Sus scrofa LOC100624891, UDP-glucuronosyltransferase [I3LTQ3]

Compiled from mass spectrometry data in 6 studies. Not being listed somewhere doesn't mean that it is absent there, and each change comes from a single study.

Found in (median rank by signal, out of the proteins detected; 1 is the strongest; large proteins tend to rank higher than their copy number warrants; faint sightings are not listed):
* stomach pylorus; rank 240 of 3000 (1 study)
* duodenum; rank 250 of 3500 (1 study)
* liver; rank 340 of 3700 (2 studies, 140 to 550)
* kidney; rank 330 of 3300 (1 study)
* proximal colon; rank 390 of 3500 (1 study)
* jejunum; rank 510 of 3500 (1 study)
* cecum; rank 580 of 3500 (1 study)
* distal colon; rank 790 of 3200 (1 study)
* ileum; rank 820 of 3300 (1 study)
* glomerulus; rank 930 of 1400 (1 study)

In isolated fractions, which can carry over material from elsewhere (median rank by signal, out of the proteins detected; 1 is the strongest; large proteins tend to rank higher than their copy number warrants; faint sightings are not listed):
* liver, microsomes; rank 74 of 1800 (1 study)